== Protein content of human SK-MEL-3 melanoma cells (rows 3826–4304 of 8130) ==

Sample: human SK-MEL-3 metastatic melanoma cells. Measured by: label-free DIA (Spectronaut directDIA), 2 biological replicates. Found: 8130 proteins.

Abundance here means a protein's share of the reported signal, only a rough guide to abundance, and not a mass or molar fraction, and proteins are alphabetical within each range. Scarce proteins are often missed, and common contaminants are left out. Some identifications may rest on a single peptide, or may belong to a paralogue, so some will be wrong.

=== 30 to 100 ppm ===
ACBD5 (Acyl-CoA-binding domain-containing protein 5); AP5Z1 (AP-5 complex subunit zeta-1); BAG2 (BAG family molecular chaperone regulator 2); C19orf53 (Leydig cell tumor 10 kDa protein homolog); CD58 (Lymphocyte function-associated antigen 3); CDKN2AIP (CDKN2A-interacting protein); CHD8 (Chromodomain-helicase-DNA-binding protein 8); CMTM6 (CKLF-like MARVEL transmembrane domain-containing protein 6); DCAF8 (DDB1- and CUL4-associated factor 8); DDX28 (Probable ATP-dependent RNA helicase DDX28); FHL3 (Four and a half LIM domains protein 3); GLUL (Glutamine synthetase); GNE (Bifunctional UDP-N-acetylglucosamine 2-epimerase/N-acetylmannosamine kinase); GPATCH4 (G patch domain-containing protein 4); GRIPAP1 (GRIP1-associated protein 1); GTF3C3 (General transcription factor 3C polypeptide 3); IGF2BP1 (Insulin-like growth factor 2 mRNA-binding protein 1); INA (Alpha-internexin); IRF9 (Interferon regulatory factor 9); MED15 (Mediator of RNA polymerase II transcription subunit 15); METTL1 (tRNA (guanine-N(7)-)-methyltransferase); MFN1 (Mitofusin-1); MSRB2 (Methionine-R-sulfoxide reductase B2, mitochondrial); MTA1 (Metastasis-associated protein MTA1); MTFR1L (Mitochondrial fission regulator 1-like); MVB12A (Multivesicular body subunit 12A); NDE1 (Nuclear distribution protein nudE homolog 1); NELFB (Negative elongation factor B); NPEPL1 (Probable aminopeptidase NPEPL1); ODR4 (Protein odr-4 homolog).
ORC3 (Origin recognition complex subunit 3); OS9 (Protein OS-9); OSBPL9 (Oxysterol-binding protein-related protein 9); PLD2 (Phospholipase D2); POLR3G (DNA-directed RNA polymerase III subunit RPC7); RAB12 (Ras-related protein Rab-12); RBM27 (RNA-binding protein 27); RBM33 (RNA-binding protein 33); RELCH (RAB11-binding protein RELCH); RHBDD2 (Rhomboid domain-containing protein 2); RIOK1 (Serine/threonine-protein kinase RIO1); RNF2 (E3 ubiquitin-protein ligase RING2); RUNX3 (Runt-related transcription factor 3); SGTB (Small glutamine-rich tetratricopeptide repeat-containing protein beta); SRFBP1 (Serum response factor-binding protein 1); TAMM41 (Phosphatidate cytidylyltransferase, mitochondrial); TFE3 (Transcription factor E3); TUBA8 (Tubulin alpha-8 chain); ZNRF2 (E3 ubiquitin-protein ligase ZNRF2).

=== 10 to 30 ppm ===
AAGAB (Alpha- and gamma-adaptin-binding protein p34); AARSD1 (Alanyl-tRNA editing protein Aarsd1); ABCB8 (Mitochondrial potassium channel ATP-binding subunit); ABCC2 (ATP-binding cassette sub-family C member 2); ABHD6 (Monoacylglycerol lipase ABHD6); ADD3 (Gamma-adducin); ADGRE5 (Adhesion G protein-coupled receptor E5); AGO2 (Protein argonaute-2); AGPAT3 (1-acyl-sn-glycerol-3-phosphate acyltransferase gamma); AKAP13 (A-kinase anchor protein 13); ANKLE2 (Ankyrin repeat and LEM domain-containing protein 2); ANKRD29 (Ankyrin repeat domain-containing protein 29); ANO10 (Anoctamin-10); ANO6 (Anoctamin-6); ARFGAP3 (ADP-ribosylation factor GTPase-activating protein 3); ARHGAP18 (Rho GTPase-activating protein 18); ARID1A (AT-rich interactive domain-containing protein 1A); ARIH1 (E3 ubiquitin-protein ligase ARIH1); ARK2N (Protein ARK2N); ARL2BP (ADP-ribosylation factor-like protein 2-binding protein); ARMC1 (Armadillo repeat-containing protein 1); ARMT1 (Damage-control phosphatase ARMT1); ARPIN (Arpin); ASCC2 (Activating signal cointegrator 1 complex subunit 2); ATG16L1 (Autophagy-related protein 16-1); ATG5 (Autophagy protein 5); ATRN (Attractin); ATXN7L3B (Ataxin-7-like protein 3B); BAK1 (Bcl-2 homologous antagonist/killer); BCAR1 (Breast cancer anti-estrogen resistance protein 1).
BCL2L1 (Bcl-2-like protein 1); BLOC1S3 (Biogenesis of lysosome-related organelles complex 1 subunit 3); BMS1 (Ribosome biogenesis protein BMS1 homolog); BPGM (Bisphosphoglycerate mutase); BRCC3 (Lys-63-specific deubiquitinase BRCC36); BRK1 (Protein BRICK1); BTD (Biotinidase); C11orf54 (Ester hydrolase C11orf54); C2orf49 (Ashwin); C8orf33 (UPF0488 protein C8orf33); CALCOCO2 (Calcium-binding and coiled-coil domain-containing protein 2); CBL (E3 ubiquitin-protein ligase CBL); CCDC9 (Coiled-coil domain-containing protein 9); CCDC93 (Coiled-coil domain-containing protein 93); CD82 (CD82 antigen); CDC42BPB (Serine/threonine-protein kinase MRCK beta); CEBPE (CCAAT/enhancer-binding protein epsilon); CELF2 (CUGBP Elav-like family member 2); CENPB (Major centromere autoantigen B); CEP131 (Centrosomal protein of 131 kDa); CEP170B (Centrosomal protein of 170 kDa protein B); CFAP100 (Cilia- and flagella-associated protein 100); CHCHD5 (Coiled-coil-helix-coiled-coil-helix domain-containing protein 5); CHPT1 (Cholinephosphotransferase 1); CHRAC1 (Chromatin accessibility complex protein 1); CLASP2 (CLIP-associating protein 2); CLCN5 (H(+)/Cl(-) exchange transporter 5); CLDN12 (Claudin-12); CLN5 (Bis(monoacylglycero)phosphate synthase CLN5); CLN8 (Protein CLN8).
CNOT2 (CCR4-NOT transcription complex subunit 2); CNOT3 (CCR4-NOT transcription complex subunit 3); CNTNAP1 (Contactin-associated protein 1); COG2 (Conserved oligomeric Golgi complex subunit 2); COG3 (Conserved oligomeric Golgi complex subunit 3); COL4A2 (Collagen alpha-2(IV) chain); COL6A1 (Collagen alpha-1(VI) chain); COLGALT2 (Procollagen galactosyltransferase 2); COMMD5 (COMM domain-containing protein 5); COMMD6 (COMM domain-containing protein 6); COMMD8 (COMM domain-containing protein 8); COQ7 (NADPH-dependent 3-demethoxyubiquinone 3-hydroxylase, mitochondrial); COQ8A (Atypical kinase COQ8A, mitochondrial); CTDNEP1 (CTD nuclear envelope phosphatase 1); CTDP1 (RNA polymerase II subunit A C-terminal domain phosphatase); CTH (Cystathionine gamma-lyase); CWF19L1 (CWF19-like protein 1); CXorf38 (Uncharacterized protein CXorf38); CYBA (Cytochrome b-245 light chain); DAG1 (Dystroglycan 1); DCBLD2 (Discoidin, CUB and LCCL domain-containing protein 2); DCLK1 (Serine/threonine-protein kinase DCLK1); DDX20 (Probable ATP-dependent RNA helicase DDX20); DDX49 (Probable ATP-dependent RNA helicase DDX49); DDX51 (ATP-dependent RNA helicase DDX51); DDX52 (Probable ATP-dependent RNA helicase DDX52); DENND10 (DENN domain-containing protein 10); DHTKD1 (2-oxoadipate dehydrogenase complex component E1); DHX37 (Probable ATP-dependent RNA helicase DHX37); DIMT1 (Dimethyladenosine transferase).
DMAC1 (Distal membrane-arm assembly complex protein 1); DMAC2L (ATP synthase subunit s, mitochondrial); DNAAF10 (Dynein axonemal assembly factor 10); DNAJB4 (DnaJ homolog subfamily B member 4); DPH5 (Diphthine methyl ester synthase); DPP9 (Dipeptidyl peptidase 9); DUS3L (tRNA-dihydrouridine(47) synthase [NAD(P)(+)]-like); DYNLT1 (Dynein light chain Tctex-type 1); ECPAS (Proteasome adapter and scaffold protein ECM29); EDNRB (Endothelin receptor type B); EGLN1 (Egl nine homolog 1); EIF2AK4 (eIF-2-alpha kinase GCN2); EIPR1 (EARP and GARP complex-interacting protein 1); ELP1 (Elongator complex protein 1); EPM2AIP1 (EPM2A-interacting protein 1); EPN1 (Epsin-1); ERBIN (Erbin); FAM177A1 (Protein FAM177A1); FAM91A1 (Protein FAM91A1); FHOD1 (FH1/FH2 domain-containing protein 1); FN3K (Fructosamine-3-kinase); FNBP1L (Formin-binding protein 1-like); FNBP4 (Formin-binding protein 4); FOXM1 (Forkhead box protein M1); GALK2 (N-acetylgalactosamine kinase); GALNT1 (Polypeptide N-acetylgalactosaminyltransferase 1); GAS7 (Growth arrest-specific protein 7); GCA (Grancalcin); GCC2 (GRIP and coiled-coil domain-containing protein 2); GCLC (Glutamate--cysteine ligase catalytic subunit).
GFM2 (Ribosome-releasing factor 2, mitochondrial); GGA1 (ADP-ribosylation factor-binding protein GGA1); GNAI1 (Guanine nucleotide-binding protein G(i) subunit alpha-1); GNL3L (Guanine nucleotide-binding protein-like 3-like protein); GNPDA2 (Glucosamine-6-phosphate deaminase 2); GOLGA1 (Golgin subfamily A member 1); GOLGA2 (Golgin subfamily A member 2); GOLGA7 (Golgin subfamily A member 7); GOLPH3 (Golgi phosphoprotein 3); GOLPH3L (Golgi phosphoprotein 3-like); GPN1 (GPN-loop GTPase 1); GPR180 (Integral membrane protein GPR180); GSK3A (Glycogen synthase kinase-3 alpha); GTF2A2 (Transcription initiation factor IIA subunit 2); GTF2H1 (General transcription factor IIH subunit 1); GTF2H2/GTF2H2C (General transcription factor IIH subunit 2); GTF3C1 (General transcription factor 3C polypeptide 1); GTPBP6 (Putative GTP-binding protein 6); GULP1 (PTB domain-containing engulfment adapter protein 1); HDAC6 (Protein deacetylase HDAC6); HDDC2 (5'-deoxynucleotidase HDDC2); HDHD2 (Haloacid dehalogenase-like hydrolase domain-containing protein 2); HEATR6 (HEAT repeat-containing protein 6); HEBP2 (Heme-binding protein 2); HGH1 (Protein HGH1 homolog); HOXB13 (Homeobox protein Hox-B13); HRAS (GTPase HRas); HSPA4L (Heat shock 70 kDa protein 4L); HSPG2 (Basement membrane-specific heparan sulfate proteoglycan core protein); HUWE1 (E3 ubiquitin-protein ligase HUWE1).
IFRD1 (Interferon-related developmental regulator 1); IFT25 (Intraflagellar transport protein 25 homolog); IL16 (Pro-interleukin-16); IMPACT (Protein IMPACT); INTS1 (Integrator complex subunit 1); INTS10 (Integrator complex subunit 10); INTS11 (Integrator complex subunit 11); INTS4 (Integrator complex subunit 4); INTS9 (Integrator complex subunit 9); ITGA7 (Integrin alpha-7); KCMF1 (E3 ubiquitin-protein ligase KCMF1); KCT2 (Keratinocyte-associated transmembrane protein 2); KDELR3 (ER lumen protein-retaining receptor 3); KDM2A (Lysine-specific demethylase 2A); KDM3B (Lysine-specific demethylase 3B); KIAA1549L (UPF0606 protein KIAA1549L); KIF13B (Kinesin-like protein KIF13B); KIF1B (Kinesin-like protein KIF1B); KTI12 (Protein KTI12 homolog); L3MBTL4 (Lethal(3)malignant brain tumor-like protein 4); LLGL1 (Lethal(2) giant larvae protein homolog 1); LPCAT3 (Lysophospholipid acyltransferase 5); LPIN1 (Phosphatidate phosphatase LPIN1); LPIN3 (Phosphatidate phosphatase LPIN3); LRCH4 (Leucine-rich repeat and calponin homology domain-containing protein 4); LRP10 (Low-density lipoprotein receptor-related protein 10); LRRC8C (Volume-regulated anion channel subunit LRRC8C); LRWD1 (Leucine-rich repeat and WD repeat-containing protein 1); LUZP1 (Leucine zipper protein 1); LYAR (Cell growth-regulating nucleolar protein).
LYSMD2 (LysM and putative peptidoglycan-binding domain-containing protein 2); LYST (Lysosomal-trafficking regulator); MAD1L1 (Mitotic spindle assembly checkpoint protein MAD1); MAN2A2 (Alpha-mannosidase 2x); MAP2K4 (Dual specificity mitogen-activated protein kinase kinase 4); MARS2 (Methionine--tRNA ligase, mitochondrial); MCC (Colorectal mutant cancer protein); MCRIP1 (Mapk-regulated corepressor-interacting protein 1); MGAT2 (Alpha-1,6-mannosyl-glycoprotein 2-beta-N-acetylglucosaminyltransferase); MICAL3 ([F-actin]-monooxygenase MICAL3); MICOS10 (MICOS complex subunit MIC10); MINPP1 (Multiple inositol polyphosphate phosphatase 1); MOCS2 (Molybdopterin synthase catalytic subunit); MON2 (Protein MON2 homolog); MOXD1 (DBH-like monooxygenase protein 1); MREG (Melanoregulin); MRPL57 (Large ribosomal subunit protein mL63); MSMO1 (Methylsterol monooxygenase 1); MTERF3 (Transcription termination factor 3, mitochondrial); MTRES1 (Mitochondrial transcription rescue factor 1); MYO1E (Unconventional myosin-Ie); NBR1 (Next to BRCA1 gene 1 protein); NCAPD2 (Condensin complex subunit 1); NCAPH (Condensin complex subunit 2); NCDN (Neurochondrin); NDUFAF7 (Protein arginine methyltransferase NDUFAF7, mitochondrial); NELFA (Negative elongation factor A); NF2 (Merlin); NFATC2 (Nuclear factor of activated T-cells, cytoplasmic 2); NHEJ1 (Non-homologous end-joining factor 1).
NHSL1 (NHS-like protein 1); NISCH (Nischarin); NKTR (NK-tumor recognition protein); NLRX1 (NLR family member X1); NOA1 (Nitric oxide-associated protein 1); NOB1 (RNA-binding protein NOB1); NOC3L (Nucleolar complex protein 3 homolog); NOP9 (Nucleolar protein 9); NT5DC1 (5'-nucleotidase domain-containing protein 1); NT5DC2 (5'-nucleotidase domain-containing protein 2); NUP42 (Nucleoporin NUP42); NXN (Nucleoredoxin); NXT2 (NTF2-related export protein 2); OCRL (Inositol polyphosphate 5-phosphatase OCRL); OGFOD3 (2-oxoglutarate and iron-dependent oxygenase domain-containing protein 3); OPTN (Optineurin); ORMDL2 (ORM1-like protein 2); P4HA2 (Prolyl 4-hydroxylase subunit alpha-2); PARP10 (Protein mono-ADP-ribosyltransferase PARP10); PARP14 (Protein mono-ADP-ribosyltransferase PARP14); PARS2 (Probable proline--tRNA ligase, mitochondrial); PCID2 (PCI domain-containing protein 2); PCIF1 (mRNA (2'-O-methyladenosine-N(6)-)-methyltransferase); PCTP (Phosphatidylcholine transfer protein); PDCD11 (Protein RRP5 homolog); PDK3 ([Pyruvate dehydrogenase (acetyl-transferring)] kinase isozyme 3, mitochondrial); PDLIM3 (PDZ and LIM domain protein 3); PDPK1 (3-phosphoinositide-dependent protein kinase 1); PET117 (Protein PET117 homolog, mitochondrial); PEX11B (Peroxisomal membrane protein 11B).
PEX16 (Peroxisomal membrane protein PEX16); PGAP6 (Post-GPI attachment to proteins factor 6); PGGT1B (Geranylgeranyl transferase type-1 subunit beta); PGM5 (Phosphoglucomutase-like protein 5); PHRF1 (PHD and RING finger domain-containing protein 1); PIP4K2A (Phosphatidylinositol 5-phosphate 4-kinase type-2 alpha); PIP4K2B (Phosphatidylinositol 5-phosphate 4-kinase type-2 beta); PITHD1 (PITH domain-containing protein 1); PLCB3 (1-phosphatidylinositol 4,5-bisphosphate phosphodiesterase beta-3); PLOD2 (Procollagen-lysine,2-oxoglutarate 5-dioxygenase 2); PLXNC1 (Plexin-C1); PMM1 (Phosphomannomutase 1); POGLUT1 (Protein O-glucosyltransferase 1); POLD1 (DNA polymerase delta catalytic subunit); POLE4 (DNA polymerase epsilon subunit 4); POLRMT (DNA-directed RNA polymerase, mitochondrial); POM121C (Nuclear envelope pore membrane protein POM 121C); PPAN (Suppressor of SWI4 1 homolog); PPIP5K2 (Inositol hexakisphosphate and diphosphoinositol-pentakisphosphate kinase 2); PPOX (Protoporphyrinogen oxidase); PPP1R12C (Protein phosphatase 1 regulatory subunit 12C); PPP1R3D (Protein phosphatase 1 regulatory subunit 3D); PPP2R5B (Serine/threonine-protein phosphatase 2A 56 kDa regulatory subunit beta isoform); PPP3R1 (Calcineurin subunit B type 1); PPP6R1 (Serine/threonine-protein phosphatase 6 regulatory subunit 1); PRKAB1 (5'-AMP-activated protein kinase subunit beta-1); PRKRIP1 (PRKR-interacting protein 1); PRUNE2 (Protein prune homolog 2); PRXL2B (Prostamide/prostaglandin F synthase); PSMB10 (Proteasome subunit beta type-10).
PSMG3 (Proteasome assembly chaperone 3); PTDSS1 (Phosphatidylserine synthase 1); PTGR2 (Prostaglandin reductase 2); QPCT (Glutaminyl-peptide cyclotransferase); RAB11A (Ras-related protein Rab-11A); RAB5IF (GEL complex subunit OPTI); RAB8B (Ras-related protein Rab-8B); RABEP1 (Rab GTPase-binding effector protein 1); RABGEF1 (Rab5 GDP/GTP exchange factor); RASSF8 (Ras association domain-containing protein 8); RBM15B (Putative RNA-binding protein 15B); RBM19 (Probable RNA-binding protein 19); RFT1 (Man(5)GlcNAc(2)-PP-dolichol translocation protein RFT1); RHOQ (Rho-related GTP-binding protein RhoQ); RIF1 (Telomere-associated protein RIF1); RIN1 (Ras and Rab interactor 1); RMDN2 (Regulator of microtubule dynamics protein 2); RNASEH2B (Ribonuclease H2 subunit B); RNF113A (E3 ubiquitin-protein ligase RNF113A); RNF13 (E3 ubiquitin-protein ligase RNF13); RNF130 (E3 ubiquitin-protein ligase RNF130); RNF14 (E3 ubiquitin-protein ligase RNF14); RNF149 (E3 ubiquitin-protein ligase RNF149); RP9 (Retinitis pigmentosa 9 protein); RPL39/RPL39P5 (Large ribosomal subunit protein eL39); RPP40 (Ribonuclease P protein subunit p40); RPRD2 (Regulation of nuclear pre-mRNA domain-containing protein 2); RPS6KA3 (Ribosomal protein S6 kinase alpha-3); RRAS (Ras-related protein R-Ras); RTN4IP1 (NAD(P)H oxidoreductase RTN4IP1, mitochondrial).
RWDD4 (RWD domain-containing protein 4); SCAF1 (Splicing factor, arginine/serine-rich 19); SCAMP1 (Secretory carrier-associated membrane protein 1); SCOC (Short coiled-coil protein); SDC1 (Syndecan-1); SDHAF2 (Succinate dehydrogenase assembly factor 2, mitochondrial); SDHAF3 (Succinate dehydrogenase assembly factor 3, mitochondrial); SEL1L (Protein sel-1 homolog 1); SEPTIN5 (Septin-5); SETD7 (Histone-lysine N-methyltransferase SETD7); SEZ6L2 (Seizure 6-like protein 2); SF3A2 (Splicing factor 3A subunit 2); SGPL1 (Sphingosine-1-phosphate lyase 1); SHKBP1 (SH3KBP1-binding protein 1); SHTN1 (Shootin-1); SIL1 (Nucleotide exchange factor SIL1); SIRT2 (NAD-dependent protein deacetylase sirtuin-2); SLAIN2 (SLAIN motif-containing protein 2); SLC23A2 (Solute carrier family 23 member 2); SLC25A10 (Mitochondrial dicarboxylate carrier); SLC25A40 (Mitochondrial glutathione transporter SLC25A40); SLC25A46 (Mitochondrial outer membrane protein SLC25A46); SLC30A1 (Proton-coupled zinc antiporter SLC30A1); SLC33A1 (Acetyl-coenzyme A transporter 1); SLC35B3 (Adenosine 3'-phospho 5'-phosphosulfate transporter 2); SLC37A3 (Sugar phosphate exchanger 3); SLC37A4 (Glucose-6-phosphate exchanger SLC37A4); SLC38A2 (Sodium-coupled neutral amino acid symporter 2); SLC39A14 (Metal cation symporter ZIP14); SLC4A7 (Sodium bicarbonate cotransporter 3).
SLX9 (Ribosome biogenesis protein SLX9 homolog); SMARCD3 (SWI/SNF-related matrix-associated actin-dependent regulator of chromatin subfamily D member 3); SMC4 (Structural maintenance of chromosomes protein 4); SMG9 (Nonsense-mediated mRNA decay factor SMG9); SPATS2 (Spermatogenesis-associated serine-rich protein 2); SREK1 (Splicing regulatory glutamine/lysine-rich protein 1); SRPK1 (SRSF protein kinase 1); STAT6 (Signal transducer and activator of transcription 6); STAU2 (Double-stranded RNA-binding protein Staufen homolog 2); STING1 (Stimulator of interferon genes protein); STK38 (Serine/threonine-protein kinase 38); STMN3 (Stathmin-3); STX10 (Syntaxin-10); STX4 (Syntaxin-4); STX8 (Syntaxin-8); SYMPK (Symplekin); TBC1D10A (TBC1 domain family member 10A); TBC1D16 (TBC1 domain family member 16); TBC1D8B (TBC1 domain family member 8B); TBCC (Tubulin-specific chaperone C); TCEAL4 (Transcription elongation factor A protein-like 4); TDRKH (Tudor and KH domain-containing protein); TENM1 (Teneurin-1); TERF2IP (Telomeric repeat-binding factor 2-interacting protein 1); TFB1M (Dimethyladenosine transferase 1, mitochondrial); THNSL1 (Threonine synthase-like 1); TIMM17B (Mitochondrial import inner membrane translocase subunit Tim17-B); TIMM21 (Mitochondrial import inner membrane translocase subunit Tim21); TIMM23 (Mitochondrial import inner membrane translocase subunit Tim23); TJP1 (Tight junction protein 1).
TMEM104 (Transmembrane protein 104); TMEM120A (Transmembrane protein 120A); TMEM135 (Transmembrane protein 135); TMEM164 (Transmembrane protein 164); TMEM201 (Transmembrane protein 201); TMEM65 (Transmembrane protein 65); TMEM9 (Proton-transporting V-type ATPase complex assembly regulator TMEM9); TMTC3 (Protein O-mannosyl-transferase TMTC3); TNFAIP3 (Tumor necrosis factor alpha-induced protein 3); TNIK (TRAF2 and NCK-interacting protein kinase); TOX4 (TOX high mobility group box family member 4); TPBG (Trophoblast glycoprotein); TPRKB (EKC/KEOPS complex subunit TPRKB); TRAPPC5 (Trafficking protein particle complex subunit 5); TRIM22 (E3 ubiquitin-protein ligase TRIM22); TRIM33 (E3 ubiquitin-protein ligase TRIM33); TRIM4 (E3 ubiquitin-protein ligase TRIM4); TRIM63 (E3 ubiquitin-protein ligase TRIM63); TRIP11 (Thyroid receptor-interacting protein 11); TRMT2A (tRNA (uracil-5-)-methyltransferase homolog A); TRRAP (Transformation/transcription domain-associated protein); TSPYL1 (Testis-specific Y-encoded-like protein 1); TTC12 (Tetratricopeptide repeat protein 12); TTC19 (Tetratricopeptide repeat protein 19, mitochondrial); TTF2 (Transcription termination factor 2); TTI2 (TELO2-interacting protein 2); TYR (Tyrosinase); UBE2B (Ubiquitin-conjugating enzyme E2 B); UBE2D1/UBE2D4 (Ubiquitin-conjugating enzyme E2 D1); UBE2R2 (Ubiquitin-conjugating enzyme E2 R2).
UBE2S (Ubiquitin-conjugating enzyme E2 S); UCKL1 (Uridine-cytidine kinase-like 1); UEVLD (Ubiquitin-conjugating enzyme E2 variant 3); URB1 (Nucleolar pre-ribosomal-associated protein 1); USP19 (Ubiquitin carboxyl-terminal hydrolase 19); USP24 (Ubiquitin carboxyl-terminal hydrolase 24); USP36 (Ubiquitin carboxyl-terminal hydrolase 36); USP4 (Ubiquitin carboxyl-terminal hydrolase 4); USP47 (Ubiquitin carboxyl-terminal hydrolase 47); USP48 (Ubiquitin carboxyl-terminal hydrolase 48); USP6NL (USP6 N-terminal-like protein); UTP25 (U3 small nucleolar RNA-associated protein 25 homolog); VCPIP1 (Deubiquitinating protein VCPIP1); VLDLR (Very low-density lipoprotein receptor); VPS13C (Intermembrane lipid transfer protein VPS13C); VPS36 (Vacuolar protein-sorting-associated protein 36); VTI1B (Vesicle transport through interaction with t-SNAREs homolog 1B); VWA8 (von Willebrand factor A domain-containing protein 8); WASHC2A (WASH complex subunit 2A); WDR4 (tRNA (guanine-N(7)-)-methyltransferase non-catalytic subunit WDR4); WDR44 (WD repeat-containing protein 44); WDR45B (WD repeat domain phosphoinositide-interacting protein 3); WDR48 (WD repeat-containing protein 48); WDR70 (WD repeat-containing protein 70); WFS1 (Wolframin); WWTR1 (WW domain-containing transcription regulator protein 1); XPO6 (Exportin-6); XRN1 (5'-3' exoribonuclease 1); YPEL5 (Protein yippee-like 5); ZC3H11A (Zinc finger CCCH domain-containing protein 11A).
ZC3H18 (Zinc finger CCCH domain-containing protein 18); ZC3H4 (Zinc finger CCCH domain-containing protein 4); ZEB2 (Zinc finger E-box-binding homeobox 2); ZFAND3 (AN1-type zinc finger protein 3); ZMYND8 (MYND-type zinc finger-containing chromatin reader ZMYND8); ZNF346 (Zinc finger protein 346); ZNF732/ZNF141/ZNF718/… (Zinc finger protein 732); ZNF787 (Zinc finger protein 787); ZNF830 (Zinc finger protein 830); ZNHIT2 (Zinc finger HIT domain-containing protein 2).